## Glycine max LOC100306181 – Uncharacterized protein [C6SYB8]

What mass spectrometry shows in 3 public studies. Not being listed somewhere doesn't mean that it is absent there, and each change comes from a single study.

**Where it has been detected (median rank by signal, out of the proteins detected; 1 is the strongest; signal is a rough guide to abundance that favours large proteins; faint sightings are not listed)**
• leaf | rank 230 of 1800 (3 studies, 210 to 1200)
• leaf (Glycine max with Tetranychus urticae) | rank 360 of 840 (1 study)

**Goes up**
• low phosphate vs high phosphate, in first trifoliate leaves of soybean (Williams 82) seedlings grown hydroponically: 1.7-fold (n=3)